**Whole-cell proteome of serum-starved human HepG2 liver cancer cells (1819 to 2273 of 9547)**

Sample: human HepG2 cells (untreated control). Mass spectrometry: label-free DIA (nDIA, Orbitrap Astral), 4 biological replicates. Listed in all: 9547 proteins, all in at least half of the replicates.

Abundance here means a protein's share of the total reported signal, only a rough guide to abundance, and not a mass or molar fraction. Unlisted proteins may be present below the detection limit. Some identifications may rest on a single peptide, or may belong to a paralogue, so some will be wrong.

PGM2 (Phosphopentomutase): 92 ppm; PPIF (Peptidyl-prolyl cis-trans isomerase F, mitochondrial): 92 ppm; PAXBP1 (PAX3- and PAX7-binding protein 1): 91 ppm; WDR18 (WD repeat-containing protein 18): 91 ppm; PFN2 (Profilin-2): 91 ppm; DPY30 (Protein dpy-30 homolog): 91 ppm; COPS2 (COP9 signalosome complex subunit 2): 91 ppm; OSTF1 (Osteoclast-stimulating factor 1): 91 ppm; CRTAP (Cartilage-associated protein): 91 ppm; FBXO22 (F-box only protein 22): 91 ppm; LAMC1 (Laminin subunit gamma-1): 91 ppm; DDB2 (DNA damage-binding protein 2): 91 ppm; DHX30 (ATP-dependent RNA helicase DHX30): 91 ppm; SULT1A1 (Sulfotransferase 1A1): 90 ppm; ELAC2 (Zinc phosphodiesterase ELAC protein 2): 90 ppm; KLC2 (Kinesin light chain 2): 90 ppm; SMC3 (Structural maintenance of chromosomes protein 3): 90 ppm; PAIP1 (Polyadenylate-binding protein-interacting protein 1): 90 ppm; ACTL6A (Actin-like protein 6A): 90 ppm; GPS1 (COP9 signalosome complex subunit 1): 90 ppm; ACTL6B (Actin-like protein 6B): 90 ppm; PRPS1 (Ribose-phosphate pyrophosphokinase 1): 90 ppm; CLUH (Clustered mitochondria protein homolog): 90 ppm; IER3IP1 (Immediate early response 3-interacting protein 1): 90 ppm; NCLN (BOS complex subunit NCLN): 90 ppm; SERPINE1 (Plasminogen activator inhibitor 1): 90 ppm; ATP5MJ (ATP synthase F(0) complex subunit j, mitochondrial): 90 ppm; ZC3H15 (Zinc finger CCCH domain-containing protein 15): 90 ppm.
TCERG1 (Transcription elongation regulator 1): 90 ppm; PEF1 (Peflin): 90 ppm; MAOB (Amine oxidase [flavin-containing] B): 90 ppm; STX7 (Syntaxin-7): 89 ppm; HAGH (Hydroxyacylglutathione hydrolase, mitochondrial): 89 ppm; EFHD2 (EF-hand domain-containing protein D2): 89 ppm; GOLGA2 (Golgin subfamily A member 2): 89 ppm; HSPA13 (Heat shock 70 kDa protein 13): 89 ppm; CDC73 (Parafibromin): 89 ppm; ARHGAP17 (Rho GTPase-activating protein 17): 89 ppm; DCTD (Deoxycytidylate deaminase): 89 ppm; RBM28 (RNA-binding protein 28): 89 ppm; ACSF2 (Medium-chain acyl-CoA ligase ACSF2, mitochondrial): 89 ppm; ALG2 (Alpha-1,3/1,6-mannosyltransferase ALG2): 89 ppm; NTPCR (Cancer-related nucleoside-triphosphatase): 89 ppm; OSGEP (tRNA N6-adenosine threonylcarbamoyltransferase): 89 ppm; COX17 (Cytochrome c oxidase copper chaperone): 89 ppm; POLR2L (DNA-directed RNA polymerases I, II, and III subunit RPABC5): 89 ppm; IK (Protein Red): 89 ppm; SRPRA (Signal recognition particle receptor subunit alpha): 88 ppm; SYNJ2BP (Synaptojanin-2-binding protein): 88 ppm; EIF2B4 (Translation initiation factor eIF2B subunit delta): 88 ppm; IMPA1 (Inositol monophosphatase 1): 88 ppm; FERMT2 (Fermitin family homolog 2): 88 ppm; ACAD9 (Complex I assembly factor ACAD9, mitochondrial): 88 ppm; TXLNA (Alpha-taxilin): 88 ppm; COPS8 (COP9 signalosome complex subunit 8): 88 ppm; NDUFS4 (NADH dehydrogenase [ubiquinone] iron-sulfur protein 4, mitochondrial): 88 ppm.
UFC1 (Ubiquitin-fold modifier-conjugating enzyme 1): 88 ppm; PDE12 (2',5'-phosphodiesterase 12): 88 ppm; ATP6V0A1 (V-type proton ATPase 116 kDa subunit a 1): 88 ppm; EHD1 (EH domain-containing protein 1): 88 ppm; ADD1 (Alpha-adducin): 88 ppm; BAX (Apoptosis regulator BAX): 88 ppm; SPCS3 (Signal peptidase complex subunit 3): 87 ppm; KIF13B (Kinesin-like protein KIF13B): 87 ppm; ICAM1 (Intercellular adhesion molecule 1): 87 ppm; EXOSC6 (Exosome complex component MTR3): 87 ppm; PFDN4 (Prefoldin subunit 4): 87 ppm; GGCT (Gamma-glutamylcyclotransferase): 87 ppm; GMPR2 (GMP reductase 2): 87 ppm; CTNNBL1 (Beta-catenin-like protein 1): 87 ppm; TOMM20 (Mitochondrial import receptor subunit TOM20 homolog): 87 ppm; NUP43 (Nucleoporin Nup43): 87 ppm; EMC2 (ER membrane protein complex subunit 2): 87 ppm; PRKAR1A (cAMP-dependent protein kinase type I-alpha regulatory subunit): 87 ppm; ISOC2 (Isochorismatase domain-containing protein 2): 87 ppm; XPNPEP1 (Xaa-Pro aminopeptidase 1): 86 ppm; RPA3 (Replication protein A 14 kDa subunit): 86 ppm; NOL11 (Nucleolar protein 11): 86 ppm; ATP6V1F (V-type proton ATPase subunit F): 86 ppm; POLR2E (DNA-directed RNA polymerases I, II, and III subunit RPABC1): 86 ppm; NUP214 (Nuclear pore complex protein Nup214): 86 ppm; SCO1 (Protein SCO1 homolog, mitochondrial): 86 ppm; C11orf54 (Ester hydrolase C11orf54): 86 ppm; CSDE1 (Cold shock domain-containing protein E1): 86 ppm.
NDRG3 (Protein NDRG3): 86 ppm; CPSF7 (Cleavage and polyadenylation specificity factor subunit 7): 86 ppm; COMMD4 (COMM domain-containing protein 4): 86 ppm; NDRG2 (Protein NDRG2): 86 ppm; DPP4 (Dipeptidyl peptidase 4): 86 ppm; SEPTIN10 (Septin-10): 86 ppm; RHOT2 (Mitochondrial Rho GTPase 2): 85 ppm; MTX2 (Metaxin-2): 85 ppm; BCS1L (Mitochondrial chaperone BCS1): 85 ppm; PPP3CB (Serine/threonine-protein phosphatase 2B catalytic subunit beta isoform): 85 ppm; MRPL9 (Large ribosomal subunit protein bL9m): 85 ppm; ZC3H11A (Zinc finger CCCH domain-containing protein 11A): 85 ppm; UROD (Uroporphyrinogen decarboxylase): 85 ppm; MRPS25 (Small ribosomal subunit protein mS25): 85 ppm; MAN1A1 (Mannosyl-oligosaccharide 1,2-alpha-mannosidase IA): 85 ppm; TNS3 (Tensin-3): 85 ppm; NDUFC2 (NADH dehydrogenase [ubiquinone] 1 subunit C2): 85 ppm; REXO2 (Oligoribonuclease, mitochondrial): 85 ppm; EHD4 (EH domain-containing protein 4): 84 ppm; CTPS2 (CTP synthase 2): 84 ppm; TOMM5 (Mitochondrial import receptor subunit TOM5 homolog): 84 ppm; PPIH (Peptidyl-prolyl cis-trans isomerase H): 84 ppm; PTPN11 (Tyrosine-protein phosphatase non-receptor type 11): 84 ppm; CHERP (Calcium homeostasis endoplasmic reticulum protein): 84 ppm; AARS2 (Alanine--tRNA ligase, mitochondrial): 84 ppm; LZIC (Protein LZIC): 84 ppm; HMGCL (Hydroxymethylglutaryl-CoA lyase, mitochondrial): 84 ppm; DRAP1 (Dr1-associated corepressor): 84 ppm.
NAE1 (NEDD8-activating enzyme E1 regulatory subunit): 84 ppm; VASP (Vasodilator-stimulated phosphoprotein): 84 ppm; TBRG4 (FAST kinase domain-containing protein 4): 84 ppm; RALA (Ras-related protein Ral-A): 84 ppm; CD2AP (CD2-associated protein): 84 ppm; TMX2 (Thioredoxin-related transmembrane protein 2): 84 ppm; NUCB2 (Nucleobindin-2): 84 ppm; BMS1 (Ribosome biogenesis protein BMS1 homolog): 84 ppm; AFDN (Afadin): 83 ppm; MRPS9 (Small ribosomal subunit protein uS9m): 83 ppm; IDH3B (Isocitrate dehydrogenase [NAD] subunit beta, mitochondrial): 83 ppm; ALCAM (CD166 antigen): 83 ppm; RPA2 (Replication protein A 32 kDa subunit): 83 ppm; XPO7 (Exportin-7): 83 ppm; NDUFS6 (NADH dehydrogenase [ubiquinone] iron-sulfur protein 6, mitochondrial): 83 ppm; RBM12 (RNA-binding protein 12): 83 ppm; LIMA1 (LIM domain and actin-binding protein 1): 83 ppm; EXOSC4 (Exosome complex component RRP41): 83 ppm; RANBP17 (Ran-binding protein 17): 83 ppm; ITGA6 (Integrin alpha-6): 83 ppm; ATP5F1E/ATP5F1EP2 (ATP synthase F(1) complex subunit epsilon, mitochondrial): 83 ppm; RCN2 (Reticulocalbin-2): 83 ppm; TP53I3 (Quinone oxidoreductase PIG3): 83 ppm; NAGK (N-acetyl-D-glucosamine kinase): 83 ppm; LSM4 (U6 snRNA-associated Sm-like protein LSm4): 83 ppm; RALB (Ras-related protein Ral-B): 83 ppm; CMC1 (COX assembly mitochondrial protein homolog): 83 ppm; CHMP4A (Charged multivesicular body protein 4a): 83 ppm.
GTF2F2 (General transcription factor IIF subunit 2): 82 ppm; PYM1 (Partner of Y14 and mago): 82 ppm; ENO2 (Gamma-enolase): 82 ppm; DPM3 (Dolichol-phosphate mannosyltransferase subunit 3): 82 ppm; SRXN1 (Sulfiredoxin-1): 82 ppm; ECPAS (Proteasome adapter and scaffold protein ECM29): 82 ppm; AATF (Protein AATF): 82 ppm; DNPH1 (5-hydroxymethyl-dUMP N-hydrolase): 82 ppm; EIF4G3 (Eukaryotic translation initiation factor 4 gamma 3): 82 ppm; MRE11 (Double-strand break repair protein MRE11): 82 ppm; NUP37 (Nucleoporin Nup37): 82 ppm; NPTN (Neuroplastin): 82 ppm; NUP160 (Nuclear pore complex protein Nup160): 82 ppm; ARFIP1 (Arfaptin-1): 82 ppm; SNTB2 (Beta-2-syntrophin): 82 ppm; OPA1 (Dynamin-like GTPase OPA1, mitochondrial): 82 ppm; ASL (Argininosuccinate lyase): 82 ppm; ATAD1 (Outer mitochondrial transmembrane helix translocase): 81 ppm; SSR3 (Translocon-associated protein subunit gamma): 81 ppm; ACADS (Short-chain specific acyl-CoA dehydrogenase, mitochondrial): 81 ppm; SEC62 (Translocation protein SEC62): 81 ppm; LAMA5 (Laminin subunit alpha-5): 81 ppm; VAV2 (Guanine nucleotide exchange factor VAV2): 81 ppm; PLBD2 (Putative phospholipase B-like 2): 81 ppm; KRT13 (Keratin, type I cytoskeletal 13): 81 ppm; DNAJC11 (DnaJ homolog subfamily C member 11): 81 ppm; PPP4C (Serine/threonine-protein phosphatase 4 catalytic subunit): 81 ppm; RNASET2 (Ribonuclease T2): 81 ppm.
LEMD2 (LEM domain-containing protein 2): 81 ppm; AMPD2 (AMP deaminase 2): 81 ppm; CAB39 (Calcium-binding protein 39): 81 ppm; PKP2 (Plakophilin-2): 81 ppm; CHORDC1 (Cysteine and histidine-rich domain-containing protein 1): 81 ppm; SERPINB9 (Serpin B9): 81 ppm; ATP6V1E1 (V-type proton ATPase subunit E 1): 81 ppm; TLN2 (Talin-2): 81 ppm; NCKAP1 (Nck-associated protein 1): 81 ppm; TRAPPC4 (Trafficking protein particle complex subunit 4): 81 ppm; PUS7 (Pseudouridylate synthase 7 homolog): 81 ppm; STK26 (Serine/threonine-protein kinase 26): 81 ppm; TRA2A (Transformer-2 protein homolog alpha): 80 ppm; NUDCD1 (NudC domain-containing protein 1): 80 ppm; CPVL (Probable serine carboxypeptidase CPVL): 80 ppm; WDR5 (WD repeat-containing protein 5): 80 ppm; SNX2 (Sorting nexin-2): 80 ppm; AQR (RNA helicase aquarius): 80 ppm; NOB1 (RNA-binding protein NOB1): 80 ppm; DDX56 (Probable ATP-dependent RNA helicase DDX56): 80 ppm; PRPF31 (U4/U6 small nuclear ribonucleoprotein Prp31): 80 ppm; OCIAD1 (OCIA domain-containing protein 1): 80 ppm; GNS (N-acetylglucosamine-6-sulfatase): 80 ppm; GBE1 (1,4-alpha-glucan-branching enzyme): 80 ppm; CAP2 (Adenylyl cyclase-associated protein 2): 80 ppm; CSK (Tyrosine-protein kinase CSK): 80 ppm; NAA15 (N-alpha-acetyltransferase 15, NatA auxiliary subunit): 80 ppm; SYNGR2 (Synaptogyrin-2): 80 ppm.
MRPL58 (Large ribosomal subunit protein mL62): 80 ppm; SUPT4H1 (Transcription elongation factor SPT4): 80 ppm; PNPO (Pyridoxine-5'-phosphate oxidase): 80 ppm; ESYT2 (Extended synaptotagmin-2): 80 ppm; BCAT1 (Branched-chain-amino-acid aminotransferase, cytosolic): 80 ppm; ZW10 (Centromere/kinetochore protein zw10 homolog): 79 ppm; CPD (Carboxypeptidase D): 79 ppm; FKBP11 (Peptidyl-prolyl cis-trans isomerase FKBP11): 79 ppm; PSMG1 (Proteasome assembly chaperone 1): 79 ppm; HGS (Hepatocyte growth factor-regulated tyrosine kinase substrate): 79 ppm; UTP18 (U3 small nucleolar RNA-associated protein 18 homolog): 79 ppm; UTP4 (U3 small nucleolar RNA-associated protein 4 homolog): 79 ppm; SMARCA4 (SWI/SNF-related matrix-associated actin-dependent regulator of chromatin subfamily A member 4): 79 ppm; CSTF2 (Cleavage stimulation factor subunit 2): 79 ppm; GK2 (Glycerol kinase 2): 79 ppm; SQSTM1 (Sequestosome-1): 79 ppm; DCAKD (Dephospho-CoA kinase domain-containing protein): 79 ppm; RAB43 (Ras-related protein Rab-43): 79 ppm; CSNK2A2 (Casein kinase II subunit alpha'): 79 ppm; PREP (Prolyl endopeptidase): 79 ppm; PRPF3 (U4/U6 small nuclear ribonucleoprotein Prp3): 79 ppm; RMDN1 (Regulator of microtubule dynamics protein 1): 79 ppm; QNG1 (Queuosine 5'-phosphate N-glycosylase/hydrolase): 79 ppm; NUP85 (Nuclear pore complex protein Nup85): 78 ppm; PPP5C (Serine/threonine-protein phosphatase 5): 78 ppm; ALG5 (Dolichyl-phosphate beta-glucosyltransferase): 78 ppm; SHMT1 (Serine hydroxymethyltransferase, cytosolic): 78 ppm; TNPO3 (Transportin-3): 78 ppm.
MMAB (Corrinoid adenosyltransferase MMAB): 78 ppm; TPSB2/TPSAB1 (Tryptase beta-2): 78 ppm; YTHDF3 (YTH domain-containing family protein 3): 78 ppm; LMAN2L (VIP36-like protein): 78 ppm; DBNL (Drebrin-like protein): 78 ppm; AP3M1 (AP-3 complex subunit mu-1): 78 ppm; DYNC2H1 (Cytoplasmic dynein 2 heavy chain 1): 78 ppm, detected in 3 of 4; UBQLN1 (Ubiquilin-1): 77 ppm; NOC3L (Nucleolar complex protein 3 homolog): 77 ppm; HIGD1A (HIG1 domain family member 1A, mitochondrial): 77 ppm; STRN3 (Striatin-3): 77 ppm; TMEM205 (Transmembrane protein 205): 77 ppm; HTRA2 (Serine protease HTRA2, mitochondrial): 77 ppm; MDN1 (Midasin): 77 ppm; ACSS2 (Acetyl-coenzyme A synthetase, cytoplasmic): 77 ppm; WBP11 (WW domain-binding protein 11): 77 ppm; POFUT2 (GDP-fucose protein O-fucosyltransferase 2): 77 ppm; NTMT1 (N-terminal Xaa-Pro-Lys N-methyltransferase 1): 77 ppm; MRPL53 (Large ribosomal subunit protein mL53): 77 ppm; PCCB (Propionyl-CoA carboxylase beta chain, mitochondrial): 77 ppm; COPS3 (COP9 signalosome complex subunit 3): 77 ppm; COPS5 (COP9 signalosome complex subunit 5): 77 ppm; NSA2 (Ribosome biogenesis protein NSA2 homolog): 77 ppm; ARFGAP1 (ADP-ribosylation factor GTPase-activating protein 1): 77 ppm; ARPC1A (Actin-related protein 2/3 complex subunit 1A): 77 ppm; EPPK1 (Epiplakin): 76 ppm; LARS2 (Leucine--tRNA ligase, mitochondrial): 76 ppm; FTCD (Formimidoyltransferase-cyclodeaminase): 76 ppm.
CELF1 (CUGBP Elav-like family member 1): 76 ppm; UTP20 (Small subunit processome component 20 homolog): 76 ppm; LIN28B (Protein lin-28 homolog B): 76 ppm; SEC61A2 (Protein transport protein Sec61 subunit alpha isoform 2): 76 ppm; TES (Testin): 76 ppm; MAVS (Mitochondrial antiviral-signaling protein): 76 ppm; MRPS16 (Small ribosomal subunit protein bS16m): 76 ppm; DFFA (DNA fragmentation factor subunit alpha): 76 ppm; GYG1 (Glycogenin-1): 76 ppm; CYB5R1 (NADH-cytochrome b5 reductase 1): 76 ppm; EIF2B3 (Translation initiation factor eIF2B subunit gamma): 76 ppm; TJP2 (Tight junction protein 2): 76 ppm; GLYR1 (Cytokine-like nuclear factor N-PAC): 76 ppm; RFC1 (Replication factor C subunit 1): 76 ppm; MRPS26 (Small ribosomal subunit protein mS26): 76 ppm; GGA2 (ADP-ribosylation factor-binding protein GGA2): 76 ppm; PARVA (Alpha-parvin): 76 ppm; FILIP1L (Filamin A-interacting protein 1-like): 75 ppm; LPP (Lipoma-preferred partner): 75 ppm; AAAS (Aladin): 75 ppm; PSAP (Prosaposin): 75 ppm; ZC3HAV1 (Zinc finger CCCH-type antiviral protein 1): 75 ppm; ARL8A (ADP-ribosylation factor-like protein 8A): 75 ppm; HSPA14 (Heat shock 70 kDa protein 14): 75 ppm; NXF1 (Nuclear RNA export factor 1): 75 ppm; NDUFS5 (NADH dehydrogenase [ubiquinone] iron-sulfur protein 5): 75 ppm; THOP1 (Thimet oligopeptidase): 75 ppm; ARL2 (ADP-ribosylation factor-like protein 2): 74 ppm.
MMUT (Methylmalonyl-CoA mutase, mitochondrial): 74 ppm; LUC7L3 (Luc7-like protein 3): 74 ppm; UNC45A (Protein unc-45 homolog A): 74 ppm; CNOT9 (CCR4-NOT transcription complex subunit 9): 74 ppm; RRM2 (Ribonucleoside-diphosphate reductase subunit M2): 74 ppm; NDUFA6 (NADH dehydrogenase [ubiquinone] 1 alpha subcomplex subunit 6): 74 ppm; MAL2 (Protein MAL2): 74 ppm; KDM1A (Lysine-specific histone demethylase 1A): 74 ppm; CMAS (N-acylneuraminate cytidylyltransferase): 74 ppm; KPNA1 (Importin subunit alpha-5): 74 ppm; SMNDC1 (Survival of motor neuron-related-splicing factor 30): 74 ppm; DHCR7 (7-dehydrocholesterol reductase): 74 ppm; RGPD4 (RanBP2-like and GRIP domain-containing protein 4): 74 ppm; YKT6 (Synaptobrevin homolog YKT6): 74 ppm; LAS1L (Ribosomal biogenesis protein LAS1L): 74 ppm; SDC1 (Syndecan-1): 74 ppm; ANXA3 (Annexin A3): 74 ppm; TRMT112 (Multifunctional methyltransferase subunit TRM112-like protein): 74 ppm; TXNRD2 (Thioredoxin reductase 2, mitochondrial): 74 ppm; IRF2BPL (Probable E3 ubiquitin-protein ligase IRF2BPL): 74 ppm; MRPS17 (Small ribosomal subunit protein uS17m): 74 ppm; SLC30A7 (Zinc transporter 7): 73 ppm; PRRC2A (Protein PRRC2A): 73 ppm; COQ8A (Atypical kinase COQ8A, mitochondrial): 73 ppm; C4A (Complement C4-A): 73 ppm; GALE (UDP-glucose 4-epimerase): 73 ppm; ATP13A1 (Endoplasmic reticulum transmembrane helix translocase): 73 ppm; MMS19 (MMS19 nucleotide excision repair protein homolog): 73 ppm.
PTBP3 (Polypyrimidine tract-binding protein 3): 73 ppm; TAPBP (Tapasin): 73 ppm; MAPK14 (Mitogen-activated protein kinase 14): 73 ppm; MAD2L1 (Mitotic spindle assembly checkpoint protein MAD2A): 73 ppm; RAB8B (Ras-related protein Rab-8B): 73 ppm; TGOLN2 (Trans-Golgi network integral membrane protein 2): 73 ppm; CAST (Calpastatin): 73 ppm; RTCA (RNA 3'-terminal phosphate cyclase): 73 ppm; TOMM6 (Mitochondrial import receptor subunit TOM6 homolog): 73 ppm; EMD (Emerin): 73 ppm; HEBP1 (Heme-binding protein 1): 73 ppm; PRKACB (cAMP-dependent protein kinase catalytic subunit beta): 73 ppm; POFUT1 (GDP-fucose protein O-fucosyltransferase 1): 73 ppm; ATP6V1H (V-type proton ATPase subunit H): 73 ppm; DCTN1 (Dynactin subunit 1): 72 ppm; CUL3 (Cullin-3): 72 ppm; GYS1 (Glycogen [starch] synthase, muscle): 72 ppm; FNTA (Protein farnesyltransferase/geranylgeranyltransferase type-1 subunit alpha): 72 ppm; NDUFAF4 (NADH dehydrogenase [ubiquinone] 1 alpha subcomplex assembly factor 4): 72 ppm; CSTF2T (Cleavage stimulation factor subunit 2 tau variant): 72 ppm; BPNT2 (Golgi-resident adenosine 3',5'-bisphosphate 3'-phosphatase): 72 ppm; ILKAP (Integrin-linked kinase-associated serine/threonine phosphatase 2C): 72 ppm; UCHL5 (Ubiquitin carboxyl-terminal hydrolase isozyme L5): 72 ppm; SAMHD1 (Deoxynucleoside triphosphate triphosphohydrolase SAMHD1): 72 ppm; UBE2V2 (Ubiquitin-conjugating enzyme E2 variant 2): 72 ppm; HNF4A (Hepatocyte nuclear factor 4-alpha): 72 ppm; RAP2A (Ras-related protein Rap-2a): 72 ppm; NUDT3 (Diphosphoinositol polyphosphate phosphohydrolase 1): 72 ppm.
SEC24A (Protein transport protein Sec24A): 72 ppm; RBM4 (RNA-binding protein 4): 72 ppm; UCHL3 (Ubiquitin carboxyl-terminal hydrolase isozyme L3): 72 ppm; PERP (p53 apoptosis effector related to PMP-22): 72 ppm; GCDH (Glutaryl-CoA dehydrogenase, mitochondrial): 72 ppm; ARL6IP4 (ADP-ribosylation factor-like protein 6-interacting protein 4): 72 ppm; KYAT3 (Kynurenine--oxoglutarate transaminase 3): 72 ppm; PAAF1 (Proteasomal ATPase-associated factor 1): 72 ppm; MCU (Calcium uniporter protein, mitochondrial): 71 ppm; GSTT1 (Glutathione S-transferase theta-1): 71 ppm; PAF1 (RNA polymerase II-associated factor 1 homolog): 71 ppm; EIF4EBP1 (Eukaryotic translation initiation factor 4E-binding protein 1): 71 ppm; DDX52 (Probable ATP-dependent RNA helicase DDX52): 71 ppm; LNPK (Endoplasmic reticulum junction formation protein lunapark): 71 ppm; GIGYF2 (GRB10-interacting GYF protein 2): 71 ppm; NIFK (MKI67 FHA domain-interacting nucleolar phosphoprotein): 71 ppm; CSTF3 (Cleavage stimulation factor subunit 3): 71 ppm; POLR2C (DNA-directed RNA polymerase II subunit RPB3): 71 ppm; BCAS2 (Pre-mRNA-splicing factor SPF27): 71 ppm; PRPSAP2 (Phosphoribosyl pyrophosphate synthase-associated protein 2): 71 ppm; HTT (Huntingtin): 71 ppm; UQCC1 (Ubiquinol-cytochrome c reductase complex assembly factor 1): 71 ppm; CYBA (Cytochrome b-245 light chain): 71 ppm; LRRC40 (Leucine-rich repeat-containing protein 40): 71 ppm; TJP1 (Tight junction protein 1): 71 ppm; TBL1XR1 (F-box-like/WD repeat-containing protein TBL1XR1): 70 ppm; AASDHPPT (L-aminoadipate-semialdehyde dehydrogenase-phosphopantetheinyl transferase): 70 ppm; TRIM71 (E3 ubiquitin-protein ligase TRIM71): 70 ppm.
DYNLT1 (Dynein light chain Tctex-type 1): 70 ppm; PURA (Transcriptional activator protein Pur-alpha): 70 ppm; SF3B5 (Splicing factor 3B subunit 5): 70 ppm; RBPMS (RNA-binding protein with multiple splicing): 70 ppm; RAB32 (Ras-related protein Rab-32): 70 ppm; ABT1 (Activator of basal transcription 1): 70 ppm; SCRIB (Protein scribble homolog): 70 ppm; SUMF2 (Inactive C-alpha-formylglycine-generating enzyme 2): 70 ppm; DHRS1 (Dehydrogenase/reductase SDR family member 1): 70 ppm; MINDY4 (Probable ubiquitin carboxyl-terminal hydrolase MINDY-4): 70 ppm; MRPL13 (Large ribosomal subunit protein uL13m): 70 ppm; AP2A2 (AP-2 complex subunit alpha-2): 70 ppm; PRKRA (Interferon-inducible double-stranded RNA-dependent protein kinase activator A): 70 ppm; HSPBP1 (Hsp70-binding protein 1): 70 ppm; LIN7A (Protein lin-7 homolog A): 70 ppm; ZNF326 (DBIRD complex subunit ZNF326): 70 ppm; OXA1L (Mitochondrial inner membrane protein OXA1L): 70 ppm; RBM10 (RNA-binding protein 10): 70 ppm; PIGT (GPI-anchor transamidase component PIGT): 70 ppm; SPAG9 (C-Jun-amino-terminal kinase-interacting protein 4): 69 ppm; SMC4 (Structural maintenance of chromosomes protein 4): 69 ppm; NT5C2 (Cytosolic purine 5'-nucleotidase): 69 ppm; ATP6V1C1 (V-type proton ATPase subunit C 1): 69 ppm; HAT1 (Histone acetyltransferase type B catalytic subunit): 69 ppm; RCL1 (RNA 3'-terminal phosphate cyclase-like protein): 69 ppm; ERAP1 (Endoplasmic reticulum aminopeptidase 1): 69 ppm; NAPG (Gamma-soluble NSF attachment protein): 69 ppm; DDRGK1 (DDRGK domain-containing protein 1): 69 ppm.
MT-ATP6 (ATP synthase F(0) complex subunit a): 69 ppm; MRPL2 (Large ribosomal subunit protein uL2m): 69 ppm; OSBPL5 (Oxysterol-binding protein-related protein 5): 69 ppm; HNRNPH2 (Heterogeneous nuclear ribonucleoprotein H2): 69 ppm; SLC39A4 (Zinc transporter ZIP4): 69 ppm; MGST3 (Glutathione S-transferase 3, mitochondrial): 69 ppm; SMC2 (Structural maintenance of chromosomes protein 2): 69 ppm; TNKS1BP1 (182 kDa tankyrase-1-binding protein): 69 ppm; CLASP1 (CLIP-associating protein 1): 69 ppm; ABCF2 (ATP-binding cassette sub-family F member 2): 69 ppm; RAP1GDS1 (Rap1 GTPase-GDP dissociation stimulator 1): 69 ppm; RRP7A (Ribosomal RNA-processing protein 7 homolog A): 69 ppm; IWS1 (Protein IWS1 homolog): 69 ppm; DDI2 (Protein DDI1 homolog 2): 68 ppm; CLPB (Mitochondrial disaggregase): 68 ppm; SORBS3 (Vinexin): 68 ppm; MTOR (Serine/threonine-protein kinase mTOR): 68 ppm; METTL1 (tRNA (guanine-N(7)-)-methyltransferase): 68 ppm; RAB3D (Ras-related protein Rab-3D): 68 ppm; MRRF (Ribosome-recycling factor, mitochondrial): 68 ppm; COG6 (Conserved oligomeric Golgi complex subunit 6): 68 ppm; PARN (Poly(A)-specific ribonuclease PARN): 68 ppm; LSM1 (U6 snRNA-associated Sm-like protein LSm1): 68 ppm; PIPOX (Peroxisomal sarcosine oxidase): 68 ppm; CISD1 (CDGSH iron-sulfur domain-containing protein 1): 68 ppm; CD2BP2 (CD2 antigen cytoplasmic tail-binding protein 2): 68 ppm; PAPOLA (Poly(A) polymerase alpha): 68 ppm; UBXN1 (UBX domain-containing protein 1): 68 ppm.
NUBP2 (Cytosolic Fe-S cluster assembly factor NUBP2): 68 ppm; PPP1R12A (Protein phosphatase 1 regulatory subunit 12A): 68 ppm; PFN3 (Profilin-3): 68 ppm; WDR46 (WD repeat-containing protein 46): 68 ppm; TBCD (Tubulin-specific chaperone D): 68 ppm; GSDME (Gasdermin-E): 67 ppm; IGBP1 (Immunoglobulin-binding protein 1): 67 ppm; MRPL16 (Large ribosomal subunit protein uL16m): 67 ppm; PPIG (Peptidyl-prolyl cis-trans isomerase G): 67 ppm; MAP2K2 (Dual specificity mitogen-activated protein kinase kinase 2): 67 ppm; NDUFB1 (NADH dehydrogenase [ubiquinone] 1 beta subcomplex subunit 1): 67 ppm; PPIL4 (Peptidyl-prolyl cis-trans isomerase-like 4): 67 ppm; AGRN (Agrin): 67 ppm; CLPTM1L (Lipid scramblase CLPTM1L): 67 ppm; MPZL1 (Myelin protein zero-like protein 1): 67 ppm; BAZ1B (Tyrosine-protein kinase BAZ1B): 67 ppm; VPS4A (Vacuolar protein sorting-associated protein 4A): 67 ppm; MRPS15 (Small ribosomal subunit protein uS15m): 67 ppm; GSN (Gelsolin): 67 ppm; MGME1 (Mitochondrial genome maintenance exonuclease 1): 67 ppm; KDELR1 (ER lumen protein-retaining receptor 1): 67 ppm; MRPL10 (Large ribosomal subunit protein uL10m): 67 ppm; ACSS1 (Acetyl-coenzyme A synthetase 2-like, mitochondrial): 67 ppm; CSTF1 (Cleavage stimulation factor subunit 1): 67 ppm; GLDC (Glycine dehydrogenase (decarboxylating), mitochondrial): 67 ppm; KIF2A (Kinesin-like protein KIF2A): 67 ppm; EARS2 (Nondiscriminating glutamyl-tRNA synthetase EARS2, mitochondrial): 67 ppm; LSM7 (U6 snRNA-associated Sm-like protein LSm7): 67 ppm.
SLC27A4 (Long-chain fatty acid transport protein 4): 67 ppm; DDX10 (Probable ATP-dependent RNA helicase DDX10): 67 ppm; KPNA6 (Importin subunit alpha-7): 67 ppm; HIKESHI (Protein Hikeshi): 67 ppm; USP11 (Ubiquitin carboxyl-terminal hydrolase 11): 66 ppm; SEH1L (Nucleoporin SEH1): 66 ppm; PAK1IP1 (p21-activated protein kinase-interacting protein 1): 66 ppm.